Mus musculus Sodium-coupled neutral amino acid symporter 2 (Slc38a2) [Q8CFE6]

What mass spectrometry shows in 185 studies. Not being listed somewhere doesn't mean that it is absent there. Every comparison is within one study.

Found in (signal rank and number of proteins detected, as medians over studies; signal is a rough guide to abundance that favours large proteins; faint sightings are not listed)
• Hepa 1-6 cells; #440 of 6100 (2 studies, 280 to 610)
• Pfa1 cells; #570 of 4100 (1 study)
• hepatoma cells; #850 of 8600 (1 study)
• pancreatic cancer cells; #820 of 7100 (1 study)
• Hoxb8 progenitor cells; #740 of 4800 (1 study)
• Hoxb8-derived neutrophils; #800 of 3900 (1 study)
• J774A.1 cells (Mus musculus with Mycobacterium smegmatis); #280 of 430 (1 study)
• Pfa1 embryonic fibroblasts; #610 of 1900 (1 study)
• lymph node fibroblastic reticular cells; #760 of 2800 (1 study)
• pulmonary artery smooth muscle cells; #740 of 2200 (1 study)
• IMG microglial cells; #1400 of 7700 (2 studies, 1200 to 1600)
• RAW264.7 cells (Mus musculus with Streptococcus suis); #870 of 2800 (1 study)
• Neuro-2a cells; #1300 of 5200 (4 studies, 740 to 2200)
• KP-1 cells; #1100 of 3600 (1 study)
• NIH-3T3 cells; #1400 of 5700 (5 studies, 1100 to 2900)
• pancreas; #1600 of 7400 (2 studies, 1300 to 2000)
• BV-2 cells; #1500 of 6200 (3 studies, 1300 to 4200)
• C2C12 myotubes; #1400 of 4700 (2 studies, 840 to 1900)
• pre-B cells; #1100 of 3100 (1 study)
• GT1-7 cells; #1400 of 3700 (1 study)
• hematopoietic progenitor cells; #1900 of 6600 (1 study)
• KPK cells; #1400 of 3700 (1 study)
• BMA3.1A7 cells; #1800 of 5500 (1 study)
• LM3 cells; #1900 of 5800 (1 study)
• NCU10K cells; #1500 of 3600 (1 study)
• small cell lung cancer cells; #1900 of 5700 (1 study)
• NSC-34 cells; #2100 of 6300 (1 study)
• Ba/F3 cells; #2000 of 5700 (1 study)
• pancreatic cancer organoids; #1900 of 5100 (1 study)
• natural killer cells; #1900 of 4600 (2 studies, 1500 to 2200)
• embryonic fibroblasts; #2300 of 5900 (20 studies, middle half 1900 to 3100)
• AML12 cells; #2200 of 5600 (2 studies, 2100 to 2400)
• MH22a cells; #2400 of 6300 (1 study)
• cancer-associated fibroblasts; #2300 of 5500 (1 study)
• C2C12 cells; #2400 of 6100 (2 studies, 2100 to 2700)
• lung adenocarcinoma cells; #2300 of 5500 (1 study)
• primary myoblasts; #2000 of 4100 (1 study)
• E0771 cells; #2500 of 6000 (1 study)
• mast cells; #2600 of 6600 (1 study)
• liver sinusoidal endothelial cells; #2700 of 6500 (1 study)
• B16-F10 cells; #3000 of 7400 (1 study)
• MEF cells; #2500 of 5100 (1 study)
• spinal cord stem cell cultures; #3100 of 7700 (1 study)
• fibroblasts; #2900 of 6400 (2 studies, 1700 to 4100)
• mIMCD-3 cells; #2600 of 5100 (2 studies, 1700 to 3600)
• N9 microglia; #3000 of 6300 (1 study)
• T-cell blasts; #2400 of 4100 (1 study)
• RAW264.7 cells; #2800 of 5500 (2 studies, 1900 to 3800)
• J774A.1 cells; #2200 of 3200 (2 studies, 270 to 4100)
• lung fibroblasts; #3300 of 7100 (1 study)
• immortalized macrophages; #2800 of 4900 (1 study)
• heart; #2500 of 4000 (2 studies, 2100 to 2900)
• prefrontal cortex; #3100 of 6200 (1 study)
• muscle stem cells; #3400 of 6900 (1 study)
• heart left ventricle; #2900 of 5100 (1 study)
• MIN6 cells; #3700 of 8300 (1 study)
• alveolar macrophages; #2600 of 4000 (1 study)
• cerebellum; #3300 of 6000 (1 study)
• retinal progenitor cells; #2900 of 4700 (1 study)
• cytotoxic T cells; #3500 of 6700 (4 studies, 2000 to 4000)
• cortical neurons; #3600 of 6900 (1 study)
• CD8+ T cells; #3700 of 6900 (7 studies, 2900 to 4600)
• liver-recruited macrophages; #3000 of 4600 (1 study)
• bone marrow-derived macrophages; #3900 of 7000 (2 studies, 3800 to 3900)
• MutuDC cells; #3800 of 6400 (1 study)
• LLC cells; #3500 of 5500 (1 study)
• intestinal organoids; #3400 of 5300 (2 studies, 3200 to 3600)
• embryonic stem cells; #3900 of 6800 (3 studies, 2700 to 4700)
• immortalized bone marrow-derived macrophages; #3700 of 6300 (1 study)
• neural stem cells; #3700 of 6000 (2 studies, 1700 to 5600)
• anterior presomitic mesoderm; #4300 of 7800 (1 study)
• cerebral cortex; #4200 of 7100 (2 studies, 4000 to 4500)
• forebrain; #4500 of 7600 (1 study)
• hepatocytes; #4400 of 7100 (2 studies, 3700 to 5000)
• dorsal root ganglion; #4900 of 8800 (2 studies, 4800 to 5000)
• thymus; #4700 of 8000 (1 study)
• brain; #4600 of 7600 (4 studies, 4200 to 5400)
• tenocytes; #4300 of 6200 (1 study)
• somites; #4800 of 7800 (1 study)
• colon epithelium (Mus musculus with Citrobacter rodentium); #4300 of 6300 (1 study)
• Th2 cells; #4700 of 7200 (1 study)
• hippocampus; #4700 of 7300 (3 studies, 4600 to 5600)
• ML-1 cells; #4700 of 7000 (1 study)
• striatum; #5500 of 8800 (1 study)
• blood progenitor cells; #5600 of 8300 (1 study)
• primary neurons; #6000 of 9200 (1 study)
• thalamus; #6000 of 8800 (1 study)

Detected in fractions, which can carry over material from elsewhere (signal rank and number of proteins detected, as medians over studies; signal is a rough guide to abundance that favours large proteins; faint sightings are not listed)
• B16-F1R2 cells, extracellular vesicles; #30 of 1500 (1 study)
• M1 myeloid leukemia cells, cell surface; #29 of 800 (1 study)
• B16-F1 cells, extracellular vesicles; #46 of 1500 (1 study)
• B16-F10 cells, extracellular vesicles; #64 of 1400 (2 studies, 62 to 67)
• brain endothelial cells, extracellular vesicles; #210 of 4900 (1 study)
• E0771 LM2 cells, plasma membrane; #200 of 3300 (1 study)
• Melan-A cells, extracellular vesicles; #130 of 830 (1 study)
• RAW264.7 cells, exosomes; #140 of 790 (1 study)
• pancreatic cancer cells, cell surface; #160 of 590 (1 study)
• RAW264.7 cells, phagosomes; #360 of 2800 (1 study)
• TKE2 cells, extracellular vesicles; #300 of 1200 (1 study)
• cultured cancer cell lines, extracellular vesicles; #350 of 1400 (1 study)
• T-cell blasts, T-cell immunological synaptosomes; #570 of 3300 (1 study)
• T-cell blasts, exosomes; #600 of 3100 (1 study)
• dermal microvascular endothelial cells, extracellular vesicles; #710 of 3300 (1 study)
• GT1-7 cells, light organelle pellet; #870 of 3500 (1 study)
• brain and spinal cord, myelin; #1200 of 4400 (1 study)
• MH-S cells, extracellular vesicles; #1300 of 4300 (1 study)

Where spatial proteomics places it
• plasma membrane; cortical neurons, primary neurons

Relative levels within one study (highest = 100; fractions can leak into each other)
• BV-2 cells 100, cultured microglia 30, microglia 16
• cerebellum 100, cerebral cortex 62, hippocampus 49
• fractions of 4T1 cells: small extracellular vesicles 100, motile vesicles 84, 2800 g pellet 48, large extracellular vesicles 42, down to blebbisomes 33

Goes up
• LPS + IL-4 stimulation vs naive [primary B cells from mouse lymph nodes, activated in culture]: 10x (n=3)
• activated vs naive [primary B cells from mouse lymph nodes]: quantified only in Activated control (n=3)
• LPS and IL-4 (24 h) vs naive [CD19+ B cells sorted from lymph nodes of adult C57BL/6 mice]: 13x (n=3)
• anti-CD40 + IL-4 (40 h) vs naive [B cells purified from lymph nodes of adult C57BL/6 mice]: 7.7x (n=3)
• anti-IgM (40 h) vs naive [B cells purified from lymph nodes of adult C57BL/6 mice]: 9.8x (n=3)
• anti-IgM + anti-CD40 (40 h) vs naive [B cells purified from lymph nodes of adult C57BL/6 mice]: 13x (n=3)
• anti-IgM + anti-CD40 + IL-4 (40 h) vs naive [B cells purified from lymph nodes of adult C57BL/6 mice]: 8.1x (n=3)
• anti-IgM + IL-4 (40 h) vs naive [B cells purified from lymph nodes of adult C57BL/6 mice]: 5.3x (n=3)
• 5 uM corticosterone (24 h) vs medium control [mouse brain endothelial bEnd.3 cells]: quantified only in corticosterone (n=5)
• methyl beta-cyclodextrin (24 h) vs vehicle [membrane fraction of bone marrow cells from INR leukemic mice cultured ex vivo]: 2.2x (n=3)
• Compound 27 Elovl1 inhibitor (7 days) vs vehicle [membrane fraction of bone marrow cells from INR leukemic mice co-cultured with bone marrow endothelial cells]: 3.1x (n=3)
• leukemia with heterozygous mutant IL7R vs control pro/pre-B cells [sorted CD45-intermediate B220-intermediate IgM-negative pro- and pre-B cell precursors from bone marrow of mice]: 3.6x (n=3)
• CD3/CD28 activation for 24 h vs non-stimulated, empty vector [primary CD4+ T cells from mice transduced with an empty vector]: 3.3x (n=4)
• CD3/CD28 activation for 48 h vs non-stimulated, empty vector [primary CD4+ T cells from mice transduced with an empty vector]: 6.5x (n=4)
• Dot1l knockout vs wild type [mouse CD8 T cells activated and expanded in culture for 8 days]: 1.5x (n=4)
• CD3/CD28 stimulation for 48 h vs not stimulated, Foxk1 knockout [CD8+ T cells from wild-type mice]: 13x (n=4)
• wild-type C. rodentium-attached cells (6 dpi) vs uninfected [EpCAM+ colonic epithelial cells sorted from distal colon of C57BL/6 mice]: 2x (n=3)
• CRM12 C. rodentium-attached cells (6 dpi) vs uninfected [EpCAM+ colonic epithelial cells sorted from distal colon of C57BL/6 mice]: 2.3x (n=3)
• LB100 vs control shRNA without drug, both after 3 h telomere uncapping at 37 °C [TRF2ts Trf2-/-;p53-/- mouse embryonic fibroblasts]: 1.6x (n=3)
• serum/LIF steady state vs 2iL ground state [mouse E14Tg2a embryonic stem cells]: quantified only in SL steady state (n=3)
• epiblast-like stem cells (72 h) vs 2iL ground state [mouse E14Tg2a embryonic stem cells]: quantified only in EpiLSC (n=3)
• 2iL to serum/LIF for 1 day vs 2iL [mouse E14Tg2a embryonic stem cells]: quantified only in SL day 1 (n=3)
• 2iL to serum/LIF for 3 days vs 2iL [mouse E14Tg2a embryonic stem cells]: quantified only in SL day 3 (n=3)
• epiblast-like cells (48 h differentiation) vs naive embryonic stem cells, both wild type [epiblast-like cells differentiated for 48 h from mouse J1 embryonic stem cells vs naive mouse J1 embryonic stem cells cultured in 2i/LIF]: 1.8x (n=3)
• 6-AN/Cys@ZIF-8 (24 h) vs untreated [mouse Hepa1-6 hepatoma cells]: 2.2x (n=4)
• hypoxia (10% O2) 24 h vs normoxia [mouse HL-1 cardiomyocyte cells]: 6.2x (n=3)
• CCDC134 knockout vs control sgRen [Hoxb8-immortalized myeloid progenitors from C57BL/6 mice differentiated into macrophages in culture]: 1.6x (n=4)
• LPS (24 h) vs untreated, in Kdm5b knockout cells [immortalized adult-derived mouse microglial (IMG) cells]: 1.5x (n=3)
• LPS (6 h) vs untreated [immortalized mouse macrophages (wild type)]: 2.1x (n=3)
• LPS (24 h) vs untreated [immortalized mouse macrophages (wild type)]: 2.5x (n=3)
• LPS (6 h) vs untreated, in MARCKS knockout cells [immortalized mouse macrophages with CRISPR MARCKS knockout]: 2.1x (n=3)
• LPS (24 h) vs untreated, in MARCKS knockout cells [immortalized mouse macrophages with CRISPR MARCKS knockout]: 2.3x (n=3)
• wild-type Citrobacter rodentium infection vs uninfected [intestinal epithelial cells isolated from the colon of mice]: 1.5x (n=2)
• Mycobacterium tuberculosis infection (MOI 5, 24 h) vs uninfected [J774.2 mouse macrophage cells]: 1.9x (n=3)
• Coxiella burnetii infection vs uninfected [extracellular vesicles from J774 mouse macrophage cultures]: 2.2x
• anti-THSD7A IgG vs control IgG, in wild-type mice [isolated glomeruli of mice]: 2.6x (n=7)
• Slc6a6 (TauT) knockout vs wild type [Lin-negative leukemia stem cells sorted from spleens of leukemic mice]: 2x (n=5)
• long-acting glucagon analogue vs vehicle, chow diet [liver of mice]: quantified only in chow LA-GCG (n=4)
• 450 mOsm/l medium vs 350 mOsm/l control, both at 37 °C [quiescent primary lung fibroblasts from mice, grown to confluence in culture]: 1.9x (n=2)
• IgE and IL-4 vs untreated [cultured primary mouse mast cells]: 1.8x (n=4)
• IL-4 and IL-33 vs untreated [cultured primary mouse mast cells]: 1.6x (n=4)
• IgE, IL-4 and IL-33 vs untreated [cultured primary mouse mast cells]: 1.6x (n=4)
• osmotic stress (sucrose 450 mosm/L, 24 h) vs control medium, both mock transfected [mouse embryonic fibroblast (MEF) cells]: 11x (n=5)
• osmotic stress (sucrose 450 mosm/L, 24 h) vs control medium, both Bpgm knockdown [mouse embryonic fibroblast (MEF) cells]: 27x (n=5)
• bafilomycin A1 vs mock [MutuDC dendritic cell line from mouse]: 4.9x (n=3)
• day 3 vs day 1 after plating, Erk1 R84S [NIH3T3 mouse fibroblast stable clones expressing human Erk1]: 1.6x (n=3)
• Mycobacterium abscessus infection vs uninfected [microvesicles isolated from culture medium of mouse RAW 264.7 macrophages]: 3.1x (n=3)
• Pkp2 conditional knockout vs control [right ventricle of mice]: 1.5x (n=5)
• fluvastatin pre-treatment vs none, both LPS + IL-4 in normal medium [splenic B cells from adult C57BL/6J mice]: 1.5x (n=4)
• fluvastatin pre-treatment vs none, both LPS + IL-4 in cholesterol-free medium [splenic B cells from adult C57BL/6J mice]: 2.2x (n=4)

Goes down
• trametinib plus nintedanib (7 days) vs untreated [secreted proteins in concentrated culture supernatant of mouse 9091 pancreatic cancer cells]: 3.5x (n=3)
• TLR9 ligand added vs none, in wild-type B cells stimulated with anti-IgM and anti-CD40 [splenic CD23+ B cells from mice, purified and stimulated in vitro]: 1.4x (n=4)
• TLR9 ligand added vs none, in Rock1 knockout B cells stimulated with anti-IgM and anti-CD40 [splenic CD23+ B cells from mice, purified and stimulated in vitro]: 1.6x (n=4)
• ZNG1 mutant vs wild type, both with Beng50 [cultured mouse cells with mutant ZNG1 vs cultured mouse cells with wild-type ZNG1]: 4.1x (n=4)
• 200 nM halofuginone (5 h) vs untreated, in eIF2α S/S cells [mouse embryonic fibroblasts with wild-type eIF2α (S/S)]: 1.4x (n=2)
• Clpp knockout vs control, both with non-targeting siRNA [immortalized mouse embryonic fibroblasts]: 1.7x (n=3)
• Lonp1 siRNA knockdown (48 h) vs non-targeting siRNA [immortalized mouse embryonic fibroblasts]: 1.8x (n=3)
• Clpp knockout plus Lonp1 knockdown vs control [immortalized mouse embryonic fibroblasts]: 2x (n=3)
• 1.5 mM IMT (48 h) vs untreated control [mouse embryonic fibroblasts]: 1.7x (n=4)
• 96 h vs 0 h [mouse embryonic stem cell-derived gastruloids]: 1.6x (n=3)
• 120 h vs 0 h [mouse embryonic stem cell-derived gastruloids]: 1.5x (n=3)
• remdesivir plus ivermectin vs 0.3 µM remdesivir alone, both infected [mouse H2.35 liver epithelial cells]: 2.7x (n=3)
• Pam3CSK4 priming then transfected Kdo2-lipid A vs untreated [immortalized bone-marrow-derived macrophages from mice]: 2.1x (n=3)
• differentiated enterocyte-like state (Wnt inhibition with IWP-2) vs crypt-like state (Wnt stimulation with CHIR99021) [mini-gut organoids grown from mouse Lgr5+ intestinal stem cells in Matrigel]: 2.9x (n=3)
• differentiated (Wnt inhibition, IWP-2) vs crypt-like (Wnt stimulation, CHIR99021) [mini-gut organoids grown in Matrigel from mouse Lgr5+ intestinal stem cells]: 2.9x (n=3)
• 32 °C vs 37 °C, both in 350 mOsm/l medium [quiescent primary lung fibroblasts from mice, grown to confluence in culture]: 1.4x (n=2)
• GCN2iB vs DMSO, in normal arginine medium [mouse MBEC4 brain microvascular endothelial cells]: 1.7x (n=3)
• GCN2iB vs DMSO, in low arginine medium [mouse MBEC4 brain microvascular endothelial cells]: 1.7x (n=3)
• tirapazamine-resistant subline (kept in 5 µM tirapazamine) vs parental line [mouse MH22a hepatoma cells]: 2.5x (n=3)
• cycloheximide vs control [mouse NIH/3T3 fibroblasts]: 2.1x (n=4)
• cerulein-induced acute pancreatitis vs sham [pancreas of mice]: 2.3x (n=6)
• IL-4 (48 h) vs untreated [mouse RAW264.7 macrophage cell line]: 2x (n=3, technical repeats)
• Psmb7 knockout vs ROSA control knockout, untreated [RAW264.7-Dox-Cas9 mouse macrophage cells with Cas9 induced by doxycycline]: 1.9x (n=3)
• Psmb7 knockout vs ROSA control knockout, both stimulated with LPS [RAW264.7-Dox-Cas9 mouse macrophage cells with Cas9 induced by doxycycline]: 1.5x (n=3)

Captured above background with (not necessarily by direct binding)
• TurboID-expressing cells vs untransduced cells, both with biotin and PBS [streptavidin pull-downs of biotinylated proteins from BV-2 mouse microglia expressing TurboID alone vs streptavidin pull-downs of biotinylated proteins from untransduced BV-2 mouse microglia]: quantified only in TurboID PBS (n=3)
• HRP-coated E. coli phagosome labeling vs unlabeled E. coli control [phagosome lumen proximity-labeling pull-downs from immortalized mouse bone marrow-derived macrophages]: quantified only in HRP E. coli (n=3)
• hydroxylamine-treated vs no-hydroxylamine control, untreated cells [acyl-biotin exchange pull-downs from immortalized mouse bone marrow-derived macrophages]: quantified only in untreated HA+ (n=3)
• hydroxylamine-treated vs no-hydroxylamine control, LPS-stimulated cells [acyl-biotin exchange pull-downs from immortalized mouse bone marrow-derived macrophages]: quantified only in LPS HA+ (n=3)
• TMEM192-3xHA anti-HA LysoIP vs untagged background, cells without human APOE [anti-HA lysosome immunoprecipitates from mouse Neuro-2a neuroblastoma cells]: 12x (n=3)
• TMEM192-3xHA anti-HA LysoIP vs untagged background, cells expressing human APOE3 [anti-HA lysosome immunoprecipitates from mouse Neuro-2a neuroblastoma cells]: 9.4x (n=3)
• TMEM192-3xHA anti-HA LysoIP vs untagged background, cells expressing human APOE4 [anti-HA lysosome immunoprecipitates from mouse Neuro-2a neuroblastoma cells]: 9.2x (n=3)
• ZDHHC20 Y181G vs wild-type ZDHHC20, both with C18-Bz palmitate probe [probe-labelled protein pull-downs from mouse PDA530 Met pancreatic cancer cells overexpressing ZDHHC20]: quantified only in Y181G ZDHHC20 (n=4)

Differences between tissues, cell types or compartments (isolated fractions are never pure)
• MoVes vs large EVs [extracellular vesicles from mouse 4T1 breast cancer cells]: 1.7x higher (n=3)
• brain capillary fraction vs whole brain lysate [Mus musculus]: 17x higher (n=4)
• TIS vs parental cell lysate [Mus musculus T-cell blasts]: 21x higher (n=3)
• exosomes vs parental cell lysate [Mus musculus T-cell blasts]: 27x higher (n=3)
• TIS vs parental cell lysate [Mus musculus T-cell blasts]: 37x higher (n=3)
• exosomes vs parental cell lysate [Mus musculus T-cell blasts]: 12x higher (n=3)

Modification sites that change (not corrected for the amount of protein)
• S21 phosphorylation (Q8CFE6): chronic insulin vs untreated, both insulin-stimulated [mouse 3T3-L1 adipocytes differentiated in culture]: 4.9x higher (n=4)
• S21 phosphorylation (Q8CFE6): TNF vs untreated, both insulin-stimulated [mouse 3T3-L1 adipocytes differentiated in culture]: 2.9x higher (n=4)
• S21 phosphorylation (Q8CFE6): dexamethasone vs untreated, both unstimulated [mouse 3T3-L1 adipocytes differentiated in culture]: 3.8x lower (n=4)
• S22 phosphorylation (Q8CFE6): Fgfr2 lacking exon 18 fused to Bicc1 vs full-length Fgfr2 fused to Bicc1 [mouse NMuMG mammary epithelial cells stably expressing the indicated construct]: 1.5x higher (n=3)
• Y20 phosphorylation (Q8CFE6): chronic insulin vs untreated, both insulin-stimulated [mouse 3T3-L1 adipocytes differentiated in culture]: 5.3x higher (n=4)
• Y20 phosphorylation (Q8CFE6): dexamethasone vs untreated, both unstimulated [mouse 3T3-L1 adipocytes differentiated in culture]: 4.2x lower (n=4)
• Y20 phosphotyrosine (Q8CFE6): Fgfr2 lacking exon 18 vs full-length Fgfr2 [mouse NMuMG mammary epithelial cells stably expressing the indicated construct]: 2.2x higher (n=3)
• Y41 phosphorylation (Q8CFE6): full-length Fgfr2 overexpression vs GFP [mouse NMuMG mammary epithelial cells stably expressing the indicated construct]: 3.9x higher (n=4)
• Y41 phosphorylation (Q8CFE6): Fgfr2 lacking exon 18 overexpression vs GFP [mouse NMuMG mammary epithelial cells stably expressing the indicated construct]: 10x higher (n=4)
• Y41 phosphorylation (Q8CFE6): Fgfr2 lacking exon 18 vs full-length Fgfr2 [mouse NMuMG mammary epithelial cells stably expressing the indicated construct]: 2.7x higher (n=4)
• Y41 phosphorylation (Q8CFE6): Fgfr2 lacking exon 18 fused to Bicc1 vs full-length Fgfr2 fused to Bicc1 [mouse NMuMG mammary epithelial cells stably expressing the indicated construct]: 2.2x higher (n=3)